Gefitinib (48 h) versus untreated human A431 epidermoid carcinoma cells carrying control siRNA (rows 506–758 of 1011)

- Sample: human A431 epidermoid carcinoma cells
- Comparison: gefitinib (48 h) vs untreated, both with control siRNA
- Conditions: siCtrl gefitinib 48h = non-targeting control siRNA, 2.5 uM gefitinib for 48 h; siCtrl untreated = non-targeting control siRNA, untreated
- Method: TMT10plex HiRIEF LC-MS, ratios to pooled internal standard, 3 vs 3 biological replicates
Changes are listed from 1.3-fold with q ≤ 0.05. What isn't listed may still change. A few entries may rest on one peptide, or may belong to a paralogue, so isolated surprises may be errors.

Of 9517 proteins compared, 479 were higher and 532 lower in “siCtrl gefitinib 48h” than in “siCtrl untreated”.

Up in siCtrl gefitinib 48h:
- ZFYVE1, Zinc finger FYVE domain-containing protein 1 [1.4-fold, 3/3 agree, q=0.0004]
- VILL, Villin-like protein [1.4-fold, 3/3 agree, q=0.003]
- SLC9A8, Sodium/hydrogen exchanger 8 [1.4-fold, 3/3 agree, q=0.004]
- TMLHE, Trimethyllysine dioxygenase, mitochondrial [1.4-fold, 3/3 agree, q=0.001]
- SLC44A1, Choline transporter-like protein 1 [1.4-fold, 3/3 agree, q=0.001]
- ACVR2A, Activin receptor type-2A [1.4-fold, 3/3 agree, q=0.01]
- KCTD21, BTB/POZ domain-containing protein KCTD21 [1.4-fold, 3/3 agree, q=0.0004]
- TGFBR2, TGF-beta receptor type-2 [1.4-fold, 3/3 agree, q=0.009]
- SELENOM, selenoprotein M [1.4-fold, 3/3 agree, q=0.0004]
- AGTRAP, Type-1 angiotensin II receptor-associated protein [1.4-fold, 3/3 agree, q=0.02]
- MYO9B, myosin IXB [1.4-fold, 3/3 agree, q=0.001]
- AUH, Methylglutaconyl-CoA hydratase, mitochondrial [1.4-fold, 3/3 agree, q=0.0004]
- CAV2, caveolin 2 [1.4-fold, 3/3 agree, q=0.0006]
- HSD3B7, hydroxy-delta-5-steroid dehydrogenase, 3 beta- and steroid delta-isomerase 7 [1.4-fold, 3/3 agree, q=0.001]
- IKBKE, Inhibitor of nuclear factor kappa-B kinase subunit epsilon [1.4-fold, 3/3 agree, q=0.0004]
- TTYH3, Protein tweety homolog 3 [1.4-fold, 3/3 agree, q=0.02]
- EVPL, Envoplakin [1.4-fold, 3/3 agree, q=0.0004]
- MATN2, Matrilin-2 [1.4-fold, 3/3 agree, q=0.002]
- CUL4A, cullin 4A [1.4-fold, 3/3 agree, q=0.01]
- L1CAM, Neural cell adhesion molecule L1 [1.4-fold, 3/3 agree, q=0.002]
- ACSL1, acyl-CoA synthetase long chain family member 1 [1.4-fold, 3/3 agree, q=0.0003]
- KIF13B, kinesin family member 13B [1.4-fold, 3/3 agree, q=0.001]
- KRT15, Keratin, type I cytoskeletal 15 [1.4-fold, 3/3 agree, q=0.0009]
- KIRREL1, kirre like nephrin family adhesion molecule 1 [1.4-fold, 3/3 agree, q=0.008]
- IFIT3, Interferon-induced protein with tetratricopeptide repeats 3 [1.4-fold, 3/3 agree, q=0.0004]
- PLCG2, phospholipase C gamma 2 [1.4-fold, 3/3 agree, q=0.002]
- TEP1, Telomerase protein component 1 [1.4-fold, 3/3 agree, q=0.0007]
- CYP2U1, Cytochrome P450 2U1 [1.4-fold, 3/3 agree, q=0.0009]
- GALNT7, N-acetylgalactosaminyltransferase 7 [1.4-fold, 3/3 agree, q=0.0004]
- OSBPL5, Oxysterol-binding protein-related protein 5 [1.4-fold, 3/3 agree, q=0.0008]
- SARG, Specifically androgen-regulated gene protein [1.4-fold, 3/3 agree, q=0.0004]
- CBX7, chromobox 7 [1.4-fold, 3/3 agree, q=0.005]
- DNASE1L1, Deoxyribonuclease-1-like 1 [1.4-fold, 3/3 agree, q=0.02]
- DGLUCY, D-glutamate cyclase, mitochondrial [1.4-fold, 3/3 agree, q=0.03]
- SIK1, Serine/threonine-protein kinase SIK1 [1.4-fold, 3/3 agree, q=0.001]
- NECTIN1, Nectin-1 [1.4-fold, 3/3 agree, q=0.0005]
- ACAD10, Acyl-CoA dehydrogenase family member 10 [1.4-fold, 3/3 agree, q=0.0008]
- ACADS, Short-chain specific acyl-CoA dehydrogenase, mitochondrial [1.4-fold, 3/3 agree, q=0.0007]
- PCOLCE, Procollagen C-endopeptidase enhancer 1 [1.4-fold, 3/3 agree, q=0.02]
- GPRC5A, Retinoic acid-induced protein 3 [1.4-fold, 3/3 agree, q=0.0006]
- TXNIP, Thioredoxin-interacting protein [1.4-fold, 3/3 agree, q=0.0007]
- ICAM5, Intercellular adhesion molecule 5 [1.4-fold, 3/3 agree, q=0.007]
- BICDL2, BICD family-like cargo adapter 2 [1.4-fold, 3/3 agree, q=0.001]
- ERBB2, Receptor tyrosine-protein kinase erbB-2 [1.4-fold, 3/3 agree, q=0.0006]
- TSTD1, Thiosulfate:glutathione sulfurtransferase [1.4-fold, 3/3 agree, q=0.0007]
- ENSP00000402783.1 [1.4-fold, 3/3 agree, q=0.01]
- DCLK2, doublecortin like kinase 2 [1.4-fold, 3/3 agree, q=0.0005]
- ELF3, ETS-related transcription factor Elf-3 [1.4-fold, 3/3 agree, q=0.0005]
- PTP4A1, protein tyrosine phosphatase type IVA, member 1 [1.4-fold, 3/3 agree, q=0.03]
- AGR2, Anterior gradient protein 2 homolog [1.4-fold, 3/3 agree, q=0.002]
- PRSS8, Prostasin [1.4-fold, 3/3 agree, q=0.001]
- TP53I3, Quinone oxidoreductase PIG3 [1.4-fold, 3/3 agree, q=0.002]
- LCN2, Neutrophil gelatinase-associated lipocalin [1.4-fold, 3/3 agree, q=0.003]
- SPINT1, Kunitz-type protease inhibitor 1 [1.4-fold, 3/3 agree, q=0.001]
- TTC22, Tetratricopeptide repeat protein 22 [1.4-fold, 3/3 agree, q=0.001]
- GLB1, Beta-galactosidase [1.4-fold, 3/3 agree, q=0.0004]
- WBP2, WW domain-binding protein 2 [1.4-fold, 3/3 agree, q=0.001]
- ALDH2, Aldehyde dehydrogenase, mitochondrial [1.4-fold, 3/3 agree, q=0.0004]
- ZBTB41, Zinc finger and BTB domain-containing protein 41 [1.4-fold, 3/3 agree, q=0.003]
- TANGO2, Transport and Golgi organization protein 2 homolog [1.4-fold, 3/3 agree, q=0.003]
- OAZ1, ornithine decarboxylase antizyme 1 [1.4-fold, 3/3 agree, q=0.002]
- ATP7A, ATPase copper transporting alpha [1.4-fold, 3/3 agree, q=0.0004]
- ACOT8, Acyl-coenzyme A thioesterase 8 [1.4-fold, 3/3 agree, q=0.001]
- ACOX3, Peroxisomal acyl-coenzyme A oxidase 3 [1.4-fold, 3/3 agree, q=0.0005]
- ACCS, 1-aminocyclopropane-1-carboxylate synthase-like protein 1 [1.4-fold, 3/3 agree, q=0.02]
- DUOXA1, dual oxidase maturation factor 1 [1.4-fold, 3/3 agree, q=0.001]
- CARD8, Caspase recruitment domain-containing protein 8 [1.4-fold, 3/3 agree, q=0.01]
- ARID5B, AT-rich interactive domain-containing protein 5B [1.4-fold, 3/3 agree, q=0.0005]
- OAS2, 2'-5'-oligoadenylate synthase 2 [1.4-fold, 3/3 agree, q=0.002]
- HLA-E, HLA class I histocompatibility antigen, alpha chain E [1.4-fold, 3/3 agree, q=0.0005]
- CHMP6, charged multivesicular body protein 6 [1.4-fold, 3/3 agree, q=0.006]
- FAT4, FAT atypical cadherin 4 [1.4-fold, 3/3 agree, q=0.05]
- PLCE1, 1-phosphatidylinositol 4,5-bisphosphate phosphodiesterase epsilon-1 [1.4-fold, 3/3 agree, q=0.004]
- KRCC1, Lysine-rich coiled-coil protein 1 [1.4-fold, 3/3 agree, q=0.005]
- VSNL1, Visinin-like protein 1 [1.4-fold, 3/3 agree, q=0.002]
- RABEP1, rabaptin, RAB GTPase binding effector protein 1 [1.4-fold, 3/3 agree, q=0.03]
- CRACDL, CRACD-like protein [1.4-fold, 3/3 agree, q=0.0009]
- PALM3, Paralemmin-3 [1.4-fold, 3/3 agree, q=0.008]
- C2orf68, UPF0561 protein C2orf68 [1.4-fold, 3/3 agree, q=0.009]
- GBP7, Guanylate-binding protein 7 [1.4-fold, 3/3 agree, q=0.0009]
- DNASE2, Deoxyribonuclease-2-alpha [1.4-fold, 3/3 agree, q=0.001]
- TYMP, Thymidine phosphorylase [1.4-fold, 3/3 agree, q=0.0005]
- CCDC28A, coiled-coil domain containing 28A [1.4-fold, 3/3 agree, q=0.002]
- ARHGEF37, Rho guanine nucleotide exchange factor 37 [1.4-fold, 3/3 agree, q=0.0005]
- CLCN3, H(+)/Cl(-) exchange transporter 3 [1.4-fold, 3/3 agree, q=0.01]
- FCHSD1, F-BAR and double SH3 domains protein 1 [1.4-fold, 3/3 agree, q=0.0006]
- SPATA20, spermatogenesis associated 20 [1.4-fold, 3/3 agree, q=0.002]
- P4HTM, Transmembrane prolyl 4-hydroxylase [1.4-fold, 3/3 agree, q=0.002]
- IGSF3, Immunoglobulin superfamily member 3 [1.4-fold, 3/3 agree, q=0.0005]
- CAPG, Macrophage-capping protein [1.4-fold, 3/3 agree, q=0.0005]
- THEMIS2, Protein THEMIS2 [1.4-fold, 3/3 agree, q=0.0006]
- C5orf42, chromosome 5 open reading frame 42 [1.4-fold, 3/3 agree, q=0.002]
- ARHGDIB, Rho GDP-dissociation inhibitor 2 [1.4-fold, 3/3 agree, q=0.0005]
- BBS2, Bardet-Biedl syndrome 2 [1.4-fold, 3/3 agree, q=0.0008]
- IFI16, Gamma-interferon-inducible protein 16 [1.4-fold, 3/3 agree, q=0.0005]
- ABHD11, sn-1-specific diacylglycerol lipase ABHD11 [1.3-fold, 3/3 agree, q=0.0005]
- MELTF, Melanotransferrin [1.3-fold, 3/3 agree, q=0.0005]
- ZBTB2, Zinc finger and BTB domain-containing protein 2 [1.3-fold, 3/3 agree, q=0.03]
- ITGB8, Integrin beta-8 [1.3-fold, 3/3 agree, q=0.0007]
- NMI, N-myc-interactor [1.3-fold, 3/3 agree, q=0.0005]
- FUCA1, Tissue alpha-L-fucosidase [1.3-fold, 3/3 agree, q=0.0005]
- GATA3, Trans-acting T-cell-specific transcription factor GATA-3 [1.3-fold, 3/3 agree, q=0.03]
- ANK3, Ankyrin-3 [1.3-fold, 3/3 agree, q=0.0005]
- SYT7, Synaptotagmin-7 [1.3-fold, 3/3 agree, q=0.0008]
- JPH2, Junctophilin-2 [1.3-fold, 3/3 agree, q=0.005]
- LY75, Lymphocyte antigen 75 [1.3-fold, 3/3 agree, q=0.0006]
- HS1BP3, HCLS1-binding protein 3 [1.3-fold, 3/3 agree, q=0.0005]
- RNASEL, 2-5A-dependent ribonuclease [1.3-fold, 3/3 agree, q=0.0005]
- IFI35, Interferon-induced 35 kDa protein [1.3-fold, 3/3 agree, q=0.002]
- APOL3, Apolipoprotein L3 [1.3-fold, 3/3 agree, q=0.001]
- BCAS3, BCAS3 microtubule associated cell migration factor [1.3-fold, 3/3 agree, q=0.0006]
- OPTN, Optineurin [1.3-fold, 3/3 agree, q=0.0006]
- PPIC, Peptidyl-prolyl cis-trans isomerase C [1.3-fold, 3/3 agree, q=0.0006]
- BCAT1, Branched-chain-amino-acid aminotransferase, cytosolic [1.3-fold, 3/3 agree, q=0.0005]
- FAM174A, Membrane protein FAM174A [1.3-fold, 3/3 agree, q=0.04]
- AMACR, alpha-methylacyl-CoA racemase [1.3-fold, 3/3 agree, q=0.01]
- JOSD2, Josephin-2 [1.3-fold, 3/3 agree, q=0.006]
- HIBADH, 3-hydroxyisobutyrate dehydrogenase, mitochondrial [1.3-fold, 3/3 agree, q=0.002]
- PLCD1, 1-phosphatidylinositol 4,5-bisphosphate phosphodiesterase delta-1 [1.3-fold, 3/3 agree, q=0.01]
- PTPN6, Tyrosine-protein phosphatase non-receptor type 6 [1.3-fold, 3/3 agree, q=0.0008]
- ST6GALNAC2, Alpha-N-acetylgalactosaminide alpha-2,6-sialyltransferase 2 [1.3-fold, 3/3 agree, q=0.01]
- BCAM, Basal cell adhesion molecule [1.3-fold, 3/3 agree, q=0.0006]
- CBLB, Cbl proto-oncogene B [1.3-fold, 3/3 agree, q=0.0008]
- RNF11, RING finger protein 11 [1.3-fold, 3/3 agree, q=0.008]
- HACD4, Very-long-chain (3R)-3-hydroxyacyl-CoA dehydratase 4 [1.3-fold, 3/3 agree, q=0.002]
- IRS1, Insulin receptor substrate 1 [1.3-fold, 3/3 agree, q=0.007]
- FGFR3, Fibroblast growth factor receptor 3 [1.3-fold, 3/3 agree, q=0.005]

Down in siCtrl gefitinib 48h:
- INSIG2, Insulin-induced gene 2 protein [1.5-fold, 3/3 agree, q=0.006]
- BRCA1, Breast cancer type 1 susceptibility protein [1.5-fold, 3/3 agree, q=0.0003]
- FGF1, Fibroblast growth factor 1 [1.5-fold, 3/3 agree, q=0.002]
- TRAIP, E3 ubiquitin-protein ligase TRAIP [1.5-fold, 3/3 agree, q=0.001]
- FANCD2, Fanconi anemia complementation group D2 [1.5-fold, 3/3 agree, q=0.0003]
- DDX5, Probable ATP-dependent RNA helicase DDX5 [1.5-fold, 3/3 agree, q=0.0003]
- OBI1, ORC ubiquitin ligase 1 [1.5-fold, 3/3 agree, q=0.0004]
- CHAF1B, Chromatin assembly factor 1 subunit B [1.5-fold, 3/3 agree, q=0.002]
- ZNF724, Zinc finger protein 724 [1.5-fold, 3/3 agree, q=0.0005]
- MTBP, Mdm2-binding protein [1.4-fold, 3/3 agree, q=0.002]
- LRRCC1, Leucine-rich repeat and coiled-coil domain-containing protein 1 [1.4-fold, 3/3 agree, q=0.001]
- PDSS1, All trans-polyprenyl-diphosphate synthase PDSS1 [1.4-fold, 3/3 agree, q=0.002]
- GNL3L, Guanine nucleotide-binding protein-like 3-like protein [1.4-fold, 3/3 agree, q=0.0003]
- C14orf119, Uncharacterized protein C14orf119 [1.4-fold, 3/3 agree, q=0.0008]
- DOK7, docking protein 7 [1.4-fold, 3/3 agree, q=0.003]
- DONSON, downstream neighbor of SON [1.4-fold, 3/3 agree, q=0.0007]
- ZRANB3, DNA annealing helicase and endonuclease ZRANB3 [1.4-fold, 3/3 agree, q=0.0004]
- RMI2, RecQ-mediated genome instability protein 2 [1.4-fold, 3/3 agree, q=0.0007]
- RB1, Retinoblastoma-associated protein [1.4-fold, 3/3 agree, q=0.0003]
- SNAPC1, snRNA-activating protein complex subunit 1 [1.4-fold, 3/3 agree, q=0.0005]
- RAD18, E3 ubiquitin-protein ligase RAD18 [1.4-fold, 3/3 agree, q=0.0003]
- INCENP, Inner centromere protein [1.4-fold, 3/3 agree, q=0.001]
- CENPQ, Centromere protein Q [1.4-fold, 3/3 agree, q=0.0004]
- CDCA5, Sororin [1.4-fold, 3/3 agree, q=0.003]
- HJURP, Holliday junction recognition protein [1.4-fold, 3/3 agree, q=0.005]
- RFK, Riboflavin kinase [1.4-fold, 3/3 agree, q=0.0006]
- MYH6, myosin heavy chain 6 [1.4-fold, 3/3 agree, q=0.0004]
- MIS18A, Protein Mis18-alpha [1.4-fold, 3/3 agree, q=0.002]
- TXNDC9, Thioredoxin domain-containing protein 9 [1.4-fold, 3/3 agree, q=0.0006]
- BUD23, 18S rRNA (guanine-N(7))-methyltransferase [1.4-fold, 3/3 agree, q=0.002]
- CRB1, crumbs 1, cell polarity complex component [1.4-fold, 3/3 agree, q=0.0007]
- METTL5, rRNA N(6)-adenosine-methyltransferase METTL5 [1.4-fold, 3/3 agree, q=0.0005]
- SAAL1, serum amyloid A like 1 [1.4-fold, 3/3 agree, q=0.0004]
- SGCD, Delta-sarcoglycan [1.4-fold, 3/3 agree, q=0.05]
- CDCA8, Borealin [1.4-fold, 3/3 agree, q=0.001]
- PIMREG, Protein PIMREG [1.4-fold, 3/3 agree, q=0.002]
- CNBP, CCHC-type zinc finger nucleic acid binding protein [1.4-fold, 3/3 agree, q=0.03]
- PYROXD1, Pyridine nucleotide-disulfide oxidoreductase domain-containing protein 1 [1.4-fold, 3/3 agree, q=0.01]
- KIF23, kinesin family member 23 [1.4-fold, 3/3 agree, q=0.001]
- ARL4C, ADP-ribosylation factor-like protein 4C [1.4-fold, 3/3 agree, q=0.0007]
- PUS7L, Pseudouridylate synthase PUS7L [1.4-fold, 3/3 agree, q=0.0003]
- DOCK11, dedicator of cytokinesis 11 [1.4-fold, 3/3 agree, q=0.01]
- SPDL1, Protein Spindly [1.4-fold, 3/3 agree, q=0.0009]
- KNSTRN, kinetochore localized astrin/SPAG5 binding protein [1.4-fold, 3/3 agree, q=0.0007]
- PHF19, PHD finger protein 19 [1.4-fold, 3/3 agree, q=0.01]
- ZNF773, Zinc finger protein 773 [1.4-fold, 3/3 agree, q=0.02]
- SPIN4, Spindlin-4 [1.4-fold, 3/3 agree, q=0.0004]
- TRIB3, Tribbles homolog 3 [1.4-fold, 3/3 agree, q=0.0003]
- TEPSIN, AP-4 complex accessory subunit Tepsin [1.4-fold, 3/3 agree, q=0.002]
- SLC39A14, Metal cation symporter ZIP14 [1.4-fold, 3/3 agree, q=0.002]
- TFRC, Transferrin receptor protein 1 [1.4-fold, 3/3 agree, q=0.0003]
- TPGS1, Tubulin polyglutamylase complex subunit 1 [1.4-fold, 3/3 agree, q=0.005]
- FOXP4, Forkhead box protein P4 [1.4-fold, 3/3 agree, q=0.0009]
- YAE1, Protein YAE1 homolog [1.4-fold, 3/3 agree, q=0.0004]
- AEBP2, Zinc finger protein AEBP2 [1.4-fold, 3/3 agree, q=0.0003]
- SOX15, Transcription factor SOX-15 [1.4-fold, 3/3 agree, q=0.002]
- ANKHD1, ankyrin repeat and KH domain containing 1 [1.4-fold, 3/3 agree, q=0.03]
- XPO5, Exportin-5 [1.4-fold, 3/3 agree, q=0.0004]
- CDK5RAP1, Mitochondrial tRNA methylthiotransferase CDK5RAP1 [1.4-fold, 3/3 agree, q=0.001]
- TFDP1, transcription factor Dp-1 [1.4-fold, 3/3 agree, q=0.0003]
- TRPC1, Short transient receptor potential channel 1 [1.4-fold, 3/3 agree, q=0.005]
- DNMBP, dynamin binding protein [1.4-fold, 3/3 agree, q=0.002]
- RPL22L1, ribosomal protein L22 like 1 [1.4-fold, 3/3 agree, q=0.0005]
- SAPCD2, Suppressor APC domain-containing protein 2 [1.4-fold, 3/3 agree, q=0.0004]
- KNL1, Outer kinetochore KNL1 complex subunit KNL1 [1.4-fold, 3/3 agree, q=0.0004]
- TMEM40, Transmembrane protein 40 [1.4-fold, 3/3 agree, q=0.05]
- FPGS, Folylpolyglutamate synthase, mitochondrial [1.4-fold, 3/3 agree, q=0.002]
- PHLDA1, Pleckstrin homology-like domain family A member 1 [1.4-fold, 3/3 agree, q=0.001]
- EIF4H, Eukaryotic translation initiation factor 4H [1.4-fold, 3/3 agree, q=0.01]
- KLK10, kallikrein related peptidase 10 [1.4-fold, 3/3 agree, q=0.02]
- NPAT, Protein NPAT [1.4-fold, 3/3 agree, q=0.0005]
- PRIM1, DNA primase small subunit [1.4-fold, 3/3 agree, q=0.0004]
- E2F1, Transcription factor E2F1 [1.4-fold, 3/3 agree, q=0.01]
- ZNF628, zinc finger protein 628 [1.4-fold, 3/3 agree, q=0.04]
- CST6, Cystatin-M [1.4-fold, 3/3 agree, q=0.001]
- NEK2, Serine/threonine-protein kinase Nek2 [1.4-fold, 3/3 agree, q=0.0006]
- WDR54, WD repeat domain 54 [1.4-fold, 3/3 agree, q=0.0004]
- ZNF267, Zinc finger protein 267 [1.4-fold, 3/3 agree, q=0.002]
- SKI, Ski oncogene [1.4-fold, 3/3 agree, q=0.007]
- CCDC15, Coiled-coil domain-containing protein 15 [1.4-fold, 3/3 agree, q=0.001]
- ZSCAN12, Zinc finger and SCAN domain-containing protein 12 [1.4-fold, 3/3 agree, q=0.04]
- TIFA, TRAF-interacting protein with FHA domain-containing protein A [1.4-fold, 3/3 agree, q=0.004]
- PRIM2, DNA primase large subunit [1.4-fold, 3/3 agree, q=0.0004]
- MGAT5, Alpha-1,6-mannosylglycoprotein 6-beta-N-acetylglucosaminyltransferase A [1.4-fold, 3/3 agree, q=0.0004]
- NFIL3, Nuclear factor interleukin-3-regulated protein [1.4-fold, 3/3 agree, q=0.0007]
- RIOX2, Ribosomal oxygenase 2 [1.4-fold, 3/3 agree, q=0.001]
- GAS2L3, growth arrest specific 2 like 3 [1.4-fold, 3/3 agree, q=0.003]
- POLR1B, DNA-directed RNA polymerase I subunit RPA2 [1.4-fold, 3/3 agree, q=0.0004]
- CCNB2, G2/mitotic-specific cyclin-B2 [1.4-fold, 3/3 agree, q=0.001]
- POLR1F, DNA-directed RNA polymerase I subunit RPA43 [1.4-fold, 3/3 agree, q=0.0005]
- GINS1, DNA replication complex GINS protein PSF1 [1.4-fold, 3/3 agree, q=0.0007]
- GPSM2, G-protein-signaling modulator 2 [1.4-fold, 3/3 agree, q=0.0005]
- SRPX2, Sushi repeat-containing protein SRPX2 [1.4-fold, 3/3 agree, q=0.01]
- SFR1, Swi5-dependent recombination DNA repair protein 1 homolog [1.4-fold, 3/3 agree, q=0.002]
- FBXL6, F-box/LRR-repeat protein 6 [1.4-fold, 3/3 agree, q=0.004]
- KIAA0586 [1.4-fold, 3/3 agree, q=0.004]
- SSX2IP, Afadin- and alpha-actinin-binding protein [1.4-fold, 3/3 agree, q=0.003]
- RBIS, Ribosomal biogenesis factor [1.4-fold, 3/3 agree, q=0.0004]
- TNRC6A, Trinucleotide repeat-containing gene 6A protein [1.4-fold, 3/3 agree, q=0.0007]
- IPPK, Inositol-pentakisphosphate 2-kinase [1.4-fold, 3/3 agree, q=0.03]
- FANCG, Fanconi anemia group G protein [1.4-fold, 3/3 agree, q=0.007]
- CCDC86, Coiled-coil domain-containing protein 86 [1.4-fold, 3/3 agree, q=0.0004]
- TM7SF3, Transmembrane 7 superfamily member 3 [1.4-fold, 3/3 agree, q=0.01]
- ADAM8, Disintegrin and metalloproteinase domain-containing protein 8 [1.4-fold, 3/3 agree, q=0.003]
- PROSER2, Proline and serine-rich protein 2 [1.4-fold, 3/3 agree, q=0.0004]
- DNMT1, DNA (cytosine-5)-methyltransferase 1 [1.4-fold, 3/3 agree, q=0.0004]
- CDCA2, Cell division cycle-associated protein 2 [1.4-fold, 3/3 agree, q=0.002]
- ERRFI1, ERBB receptor feedback inhibitor 1 [1.4-fold, 3/3 agree, q=0.0007]
- TSR3, 18S rRNA aminocarboxypropyltransferase [1.4-fold, 3/3 agree, q=0.0009]
- CDKN2D, Cyclin-dependent kinase 4 inhibitor D [1.4-fold, 3/3 agree, q=0.005]
- CENPU, Centromere protein U [1.4-fold, 3/3 agree, q=0.0005]
- TSPAN5, tetraspanin 5 [1.4-fold, 3/3 agree, q=0.006]
- TMA16, Translation machinery-associated protein 16 [1.4-fold, 3/3 agree, q=0.001]
- ATXN7L2, Ataxin-7-like protein 2 [1.4-fold, 3/3 agree, q=0.001]
- KIF15, Kinesin-like protein KIF15 [1.4-fold, 3/3 agree, q=0.0005]
- MELK, Maternal embryonic leucine zipper kinase [1.4-fold, 3/3 agree, q=0.0005]
- STIL, STIL, centriolar assembly protein [1.4-fold, 3/3 agree, q=0.001]
- NAA50, N(alpha)-acetyltransferase 50, NatE catalytic subunit [1.4-fold, 3/3 agree, q=0.0004]
- MAD2L1, Mitotic spindle assembly checkpoint protein MAD2A [1.4-fold, 3/3 agree, q=0.0004]
- C1D, Nuclear nucleic acid-binding protein C1D [1.4-fold, 3/3 agree, q=0.01]
- OGFOD1, Prolyl 3-hydroxylase OGFOD1 [1.4-fold, 3/3 agree, q=0.001]
- DEPDC1B, DEP domain-containing protein 1B [1.4-fold, 3/3 agree, q=0.001]
- NOP2, 28S rRNA (cytosine(4447)-C(5))-methyltransferase [1.4-fold, 3/3 agree, q=0.008]
- ENSP00000493670.1 [1.4-fold, 3/3 agree, q=0.002]
- CCNI, Cyclin-I [1.4-fold, 3/3 agree, q=0.005]
- NFE2L1, Endoplasmic reticulum membrane sensor NFE2L1 [1.4-fold, 3/3 agree, q=0.005]